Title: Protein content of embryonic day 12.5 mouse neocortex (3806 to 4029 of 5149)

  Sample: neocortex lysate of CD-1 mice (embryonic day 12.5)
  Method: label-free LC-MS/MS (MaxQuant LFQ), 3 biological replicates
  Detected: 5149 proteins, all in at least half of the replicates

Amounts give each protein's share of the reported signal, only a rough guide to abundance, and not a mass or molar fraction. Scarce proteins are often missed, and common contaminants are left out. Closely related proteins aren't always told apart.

  Iap (IgE-binding protein) [14 ppm]
  Rundc3a (RUN domain-containing protein 3A) [14 ppm]
  Mau2 (MAU2 chromatid cohesion factor homolog) [14 ppm]
  Mrpl11 (Large ribosomal subunit protein uL11m) [14 ppm]
  Tssc4 (U5 small nuclear ribonucleoprotein TSSC4) [14 ppm]
  Crlf3 (Cytokine receptor-like factor 3) [14 ppm]
  Rnf7 (RING-box protein 2) [14 ppm, seen in 2 of 3]
  Med29 (Mediator of RNA polymerase II transcription subunit 29) [14 ppm]
  Robo2 (Roundabout homolog 2) [14 ppm]
  Shprh (E3 ubiquitin-protein ligase SHPRH) [14 ppm]
  Ncor1 (Nuclear receptor corepressor 1) [14 ppm]
  Washc2 (WASH complex subunit 2) [14 ppm]
  Anxa7 (Annexin A7) [14 ppm]
  Daxx (Death domain-associated protein 6) [14 ppm]
  Zfand5 (AN1-type zinc finger protein 5) [14 ppm]
  Fbxo45 (F-box/SPRY domain-containing protein 1) [14 ppm]
  Gdpgp1 (GDP-D-glucose phosphorylase 1) [14 ppm]
  Wdfy1 (WD repeat and FYVE domain-containing protein 1) [14 ppm]
  Nr2e1 (Nuclear receptor subfamily 2 group E member 1) [14 ppm]
  Vipas39 (Spermatogenesis-defective protein 39 homolog) [14 ppm]
  Inpp4a (Inositol polyphosphate-4-phosphatase type I A) [14 ppm]
  Galk2 (N-acetylgalactosamine kinase) [14 ppm]
  Ttc28 (Tetratricopeptide repeat protein 28) [14 ppm]
  Acss1 (Acetyl-coenzyme A synthetase 2-like, mitochondrial) [14 ppm]
  Fech (Ferrochelatase, mitochondrial) [14 ppm, seen in 2 of 3]
  Gpatch8 (G patch domain-containing protein 8) [14 ppm]
  Lrrc4b (Leucine-rich repeat-containing protein 4B) [14 ppm]
  Bag4 (BAG family molecular chaperone regulator 4) [14 ppm]
  Derpc (Decreased expression in renal and prostate cancer protein) [14 ppm]
  Cox7a2l (Cytochrome c oxidase subunit 7A2-like, mitochondrial) [14 ppm, seen in 2 of 3]
  Asph (Aspartyl/asparaginyl beta-hydroxylase) [14 ppm]
  Smpd2 (Sphingomyelin phosphodiesterase 2) [14 ppm]
  Pisd (Phosphatidylserine decarboxylase proenzyme, mitochondrial) [14 ppm]
  Tbpl1 (TATA box-binding protein-like 1) [14 ppm]
  Cog1 (Conserved oligomeric Golgi complex subunit 1) [14 ppm]
  Cplx2 (Complexin-2) [14 ppm]
  Dap3 (Small ribosomal subunit protein mS29) [14 ppm]
  Tle4 (Transducin-like enhancer protein 4) [14 ppm]
  Cmc1 (COX assembly mitochondrial protein homolog) [14 ppm]
  Gmeb1 (Glucocorticoid modulatory element-binding protein 1) [14 ppm]
  Sord (Sorbitol dehydrogenase) [14 ppm, seen in 2 of 3]
  Itgav (Integrin alpha-V) [14 ppm]
  Msra (Mitochondrial peptide methionine sulfoxide reductase) [14 ppm]
  Itm2b (Integral membrane protein 2B) [14 ppm]
  Q9CYS6 (Uncharacterized protein C2orf72 homolog) [14 ppm]
  Stx5 (Syntaxin-5) [14 ppm]
  Calb1 (Calbindin) [14 ppm]
  Dph1 (2-(3-amino-3-carboxypropyl)histidine synthase subunit 1) [14 ppm]
  Fyn (Tyrosine-protein kinase Fyn) [14 ppm]
  Gas1 (Growth arrest-specific protein 1) [14 ppm, seen in 2 of 3]
  Prkrip1 (PRKR-interacting protein 1) [14 ppm]
  Cenpf (Centromere protein F) [14 ppm]
  Rgs12 (Regulator of G-protein signaling 12) [14 ppm]
  Gprin1 (G protein-regulated inducer of neurite outgrowth 1) [14 ppm]
  Smad5 (Mothers against decapentaplegic homolog 5) [14 ppm]
  Acsl1 (Long-chain-fatty-acid--CoA ligase 1) [14 ppm]
  Galnt7 (N-acetylgalactosaminyltransferase 7) [14 ppm, seen in 2 of 3]
  Ube2f (NEDD8-conjugating enzyme UBE2F) [14 ppm]
  Ndufb3 (NADH dehydrogenase [ubiquinone] 1 beta subcomplex subunit 3) [14 ppm]
  Uevld (Ubiquitin-conjugating enzyme E2 variant 3) [14 ppm]
  Dlg4 (Disks large homolog 4) [14 ppm]
  Chp1 (Calcineurin B homologous protein 1) [14 ppm]
  Ppp1r12c (Protein phosphatase 1 regulatory subunit 12C) [14 ppm]
  Med10 (Mediator of RNA polymerase II transcription subunit 10) [14 ppm]
  Tmed5 (Transmembrane emp24 domain-containing protein 5) [14 ppm]
  Akr1b8 (Aldose reductase-related protein 2) [14 ppm]
  Gfod2 (Glucose-fructose oxidoreductase domain-containing protein 2) [14 ppm]
  Elf2 (ETS-related transcription factor Elf-2) [14 ppm]
  Mpped1 (Metallophosphoesterase domain-containing protein 1) [14 ppm]
  Taf5 (Transcription initiation factor TFIID subunit 5) [14 ppm]
  Haus3 (HAUS augmin-like complex subunit 3) [14 ppm]
  Gnpda2 (Glucosamine-6-phosphate deaminase 2) [14 ppm]
  Ubxn4 (UBX domain-containing protein 4) [14 ppm]
  Dffa (DNA fragmentation factor subunit alpha) [14 ppm]
  Rbl1 (Retinoblastoma-like protein 1) [14 ppm, seen in 2 of 3]
  Anapc13 (Anaphase-promoting complex subunit 13) [14 ppm, seen in 2 of 3]
  Palmd (Palmdelphin) [14 ppm]
  Mtx1 (Metaxin-1) [14 ppm]
  Sap30bp (SAP30-binding protein) [14 ppm]
  Kalrn (Kalirin) [14 ppm]
  Abr (Active breakpoint cluster region-related protein) [14 ppm]
  Rrp15 (RRP15-like protein) [14 ppm]
  Cachd1 (VWFA and cache domain-containing protein 1) [14 ppm]
  Slc7a1 (High affinity cationic amino acid transporter 1) [14 ppm]
  Tatdn1 (Deoxyribonuclease TATDN1) [14 ppm]
  H1-0 (Histone H1.0) [14 ppm]
  Isca2 (Iron-sulfur cluster assembly 2 homolog, mitochondrial) [14 ppm]
  Brd9 (Bromodomain-containing protein 9) [14 ppm]
  Znf143 (Zinc finger protein 143) [13 ppm, seen in 2 of 3]
  Chek1 (Serine/threonine-protein kinase Chk1) [13 ppm]
  Kbtbd2 (Kelch repeat and BTB domain-containing protein 2) [13 ppm]
  Baz1a (Bromodomain adjacent to zinc finger domain protein 1A) [13 ppm]
  Gins1 (DNA replication complex GINS protein PSF1) [13 ppm]
  Etfdh (Electron transfer flavoprotein-ubiquinone oxidoreductase, mitochondrial) [13 ppm, seen in 2 of 3]
  Tmem43 (Transmembrane protein 43) [13 ppm]
  Mt1 (Metallothionein-1) [13 ppm, seen in 2 of 3]
  Med22 (Mediator of RNA polymerase II transcription subunit 22) [13 ppm, seen in 2 of 3]
  Med8 (Mediator of RNA polymerase II transcription subunit 8) [13 ppm]
  Osbpl1a (Oxysterol-binding protein-related protein 1) [13 ppm]
  Hook1 (Protein Hook homolog 1) [13 ppm]
  Gabarap/Gabarapl1 (Gamma-aminobutyric acid receptor-associated protein) [13 ppm]
  Lzts1 (Leucine zipper putative tumor suppressor 1) [13 ppm]
  Nubp1 (Cytosolic Fe-S cluster assembly factor NUBP1) [13 ppm]
  Rab3gap1 (Rab3 GTPase-activating protein catalytic subunit) [13 ppm]
  Ttl (Tubulin--tyrosine ligase) [13 ppm]
  Armh3 (Armadillo-like helical domain-containing protein 3) [13 ppm]
  Nmd3 (60S ribosomal export protein NMD3) [13 ppm, seen in 2 of 3]
  Rab4b (Ras-related protein Rab-4B) [13 ppm]
  Ndufb8 (NADH dehydrogenase [ubiquinone] 1 beta subcomplex subunit 8, mitochondrial) [13 ppm]
  Gdap1l1 (Ganglioside-induced differentiation-associated protein 1-like 1) [13 ppm]
  Naf1 (H/ACA ribonucleoprotein complex non-core subunit NAF1) [13 ppm]
  Hdac4 (Histone deacetylase 4) [13 ppm]
  5730455P16Rik (Protein Njmu-R1) [13 ppm]
  Ppfibp1 (Liprin-beta-1) [13 ppm, seen in 2 of 3]
  Tcf12 (Transcription factor 12) [13 ppm]
  Trip11 (Thyroid hormone receptor interactor 11) [13 ppm]
  Heatr6 (HEAT repeat-containing protein 6) [13 ppm]
  Dync2li1 (Cytoplasmic dynein 2 light intermediate chain 1) [13 ppm]
  Phf21a (PHD finger protein 21A) [13 ppm]
  Mzt1 (Mitotic-spindle organizing protein 1) [13 ppm]
  Tusc3 (Dolichyl-diphosphooligosaccharide--protein glycosyltransferase subunit TUSC3) [13 ppm, seen in 2 of 3]
  Drosha (Ribonuclease 3) [13 ppm]
  Mpp2 (MAGUK p55 subfamily member 2) [13 ppm]
  Spns1 (Protein spinster homolog 1) [13 ppm, seen in 2 of 3]
  Pole2 (DNA polymerase epsilon subunit 2) [13 ppm]
  Eef1akmt2 (EEF1A lysine methyltransferase 2) [13 ppm]
  Peli1 (E3 ubiquitin-protein ligase pellino homolog 1) [13 ppm]
  Pals1 (Protein PALS1) [13 ppm]
  Hira (Protein HIRA) [13 ppm]
  Dpcd (Protein DPCD) [13 ppm]
  Zng1 (Zinc-regulated GTPase metalloprotein activator 1) [13 ppm]
  Gan (Gigaxonin) [13 ppm]
  Fam171a2 (Protein FAM171A2) [13 ppm]
  Ctsa (Lysosomal protective protein) [13 ppm]
  Htra2 (Serine protease HTRA2, mitochondrial) [13 ppm]
  Ptges2 (Prostaglandin E synthase 2) [13 ppm]
  Apc (Adenomatous polyposis coli protein) [13 ppm]
  Sumf2 (Inactive C-alpha-formylglycine-generating enzyme 2) [13 ppm]
  Pde2a (cGMP-dependent 3',5'-cyclic phosphodiesterase) [13 ppm]
  Ltv1 (Protein LTV1 homolog) [13 ppm]
  Mia3 (Transport and Golgi organization protein 1 homolog) [13 ppm]
  Apoh (Beta-2-glycoprotein 1) [13 ppm]
  F13a1 (Coagulation factor XIII A chain) [13 ppm]
  Fndc3a (Fibronectin type-III domain-containing protein 3A) [13 ppm]
  Lrrc8a (Volume-regulated anion channel subunit LRRC8A) [13 ppm]
  Aktip (AKT-interacting protein) [13 ppm]
  Mrc1 (Macrophage mannose receptor 1) [13 ppm, seen in 2 of 3]
  Glb1 (Beta-galactosidase) [13 ppm]
  Mtmr6 (Phosphatidylinositol-3,5-bisphosphate 3-phosphatase MTMR6) [13 ppm]
  Triobp (TRIO and F-actin-binding protein) [13 ppm]
  Irs1 (Insulin receptor substrate 1) [13 ppm]
  Rnf14 (E3 ubiquitin-protein ligase RNF14) [13 ppm]
  Trappc9 (Trafficking protein particle complex subunit 9) [13 ppm]
  Ciao2b (Cytosolic iron-sulfur assembly component 2B) [13 ppm, seen in 2 of 3]
  Med31 (Mediator of RNA polymerase II transcription subunit 31) [13 ppm]
  Tmem11 (Transmembrane protein 11, mitochondrial) [13 ppm]
  Ptgr2 (Prostaglandin reductase 2) [13 ppm]
  Mapk9 (Mitogen-activated protein kinase 9) [13 ppm]
  Cdk12 (Cyclin-dependent kinase 12) [12 ppm]
  Hmg20a (High mobility group protein 20A) [12 ppm]
  Gba2 (Non-lysosomal glucosylceramidase) [12 ppm]
  Gemin6 (Gem-associated protein 6) [12 ppm]
  Fn3krp (Ketosamine-3-kinase) [12 ppm]
  Hid1 (Protein HID1) [12 ppm]
  Ndufaf2 (NADH dehydrogenase [ubiquinone] 1 alpha subcomplex assembly factor 2) [12 ppm]
  Mkrn2 (E3 ubiquitin-protein ligase makorin-2) [12 ppm, seen in 2 of 3]
  Wdr35 (WD repeat-containing protein 35) [12 ppm]
  Ift22 (Intraflagellar transport protein 22 homolog) [12 ppm, seen in 2 of 3]
  Mpdu1 (Mannose-P-dolichol utilization defect 1 protein) [12 ppm]
  Natd1 (Protein NATD1) [12 ppm]
  Pak5 (Serine/threonine-protein kinase PAK 5) [12 ppm]
  Ift140 (Intraflagellar transport protein 140 homolog) [12 ppm]
  Prmt3 (Protein arginine N-methyltransferase 3) [12 ppm, seen in 2 of 3]
  Utp3 (Something about silencing protein 10) [12 ppm, seen in 2 of 3]
  Fbxl14 (F-box/LRR-repeat protein 14) [12 ppm, seen in 2 of 3]
  Bcl11b (B-cell lymphoma/leukemia 11B) [12 ppm]
  Ppp6r2 (Serine/threonine-protein phosphatase 6 regulatory subunit 2) [12 ppm]
  Rab23 (Ras-related protein Rab-23) [12 ppm]
  Use1 (Vesicle transport protein USE1) [12 ppm]
  Pofut2 (GDP-fucose protein O-fucosyltransferase 2) [12 ppm, seen in 2 of 3]
  Lmcd1 (LIM and cysteine-rich domains protein 1) [12 ppm]
  Ptn (Pleiotrophin) [12 ppm]
  Lhx2/Lhx9 (LIM/homeobox protein Lhx2) [12 ppm]
  Rasal2 (RAS protein activator like 2) [12 ppm]
  Rnf126 (E3 ubiquitin-protein ligase RNF126) [12 ppm]
  Akap8l (A-kinase anchor protein 8-like) [12 ppm]
  B3glct (Beta-1,3-glucosyltransferase) [12 ppm]
  Mcat (Malonyl-CoA-acyl carrier protein transacylase, mitochondrial) [12 ppm]
  Ech1 (Delta(3,5)-Delta(2,4)-dienoyl-CoA isomerase, mitochondrial) [12 ppm]
  Kmt2a (Histone-lysine N-methyltransferase 2A) [12 ppm]
  Rab11fip2 (Rab11 family-interacting protein 2) [12 ppm]
  Gcfc2 (Intron Large complex component GCFC2) [12 ppm]
  Gls (Glutaminase kidney isoform, mitochondrial) [12 ppm]
  Rab33a (Ras-related protein Rab-33A) [12 ppm, seen in 2 of 3]
  Aff4 (AF4/FMR2 family member 4) [12 ppm]
  Kcmf1 (E3 ubiquitin-protein ligase KCMF1) [12 ppm, seen in 2 of 3]
  Atl3 (Atlastin-3) [12 ppm]
  Kif20a (Kinesin-like protein KIF20A) [12 ppm, seen in 2 of 3]
  Zwilch (Protein zwilch homolog) [12 ppm]
  Rmdn3 (Regulator of microtubule dynamics protein 3) [12 ppm]
  Cops9 (COP9 signalosome complex subunit 9) [12 ppm]
  Hebp1 (Heme-binding protein 1) [12 ppm]
  Csad (Cysteine sulfinic acid decarboxylase) [12 ppm]
  Strada (STE20-related kinase adapter protein alpha) [12 ppm]
  Mrpl58 (Large ribosomal subunit protein mL62) [12 ppm]
  Lef1 (Lymphoid enhancer-binding factor 1) [12 ppm]
  Polr1a (DNA-directed RNA polymerase I subunit RPA1) [12 ppm]
  Nr2c2 (Nuclear receptor subfamily 2 group C member 2) [12 ppm]
  Utp14a (U3 small nucleolar RNA-associated protein 14 homolog A) [12 ppm]
  Fth1 (Ferritin heavy chain) [12 ppm, seen in 2 of 3]
  Dlg3 (Disks large homolog 3) [12 ppm]
  Rbm33 (RNA-binding protein 33) [12 ppm]
  Cep41 (Centrosomal protein of 41 kDa) [12 ppm]
  Svbp (Small vasohibin-binding protein) [12 ppm]
  Arhgef11 (Rho guanine nucleotide exchange factor 11) [12 ppm]
  Sap30 (Histone deacetylase complex subunit SAP30) [12 ppm, seen in 2 of 3]
  Gle1 (mRNA export factor GLE1) [12 ppm]
  Znf22 (Zinc finger protein 22) [12 ppm, seen in 2 of 3]
  Poldip2 (Polymerase delta-interacting protein 2) [12 ppm]
  Slain2 (SLAIN motif-containing protein 2) [12 ppm]
  Mex3d (RNA-binding protein MEX3D) [12 ppm]
  Tdp2 (Tyrosyl-DNA phosphodiesterase 2) [12 ppm]
  Slc1a5 (Neutral amino acid transporter B(0)) [12 ppm]
  Hexb (Beta-hexosaminidase subunit beta) [12 ppm]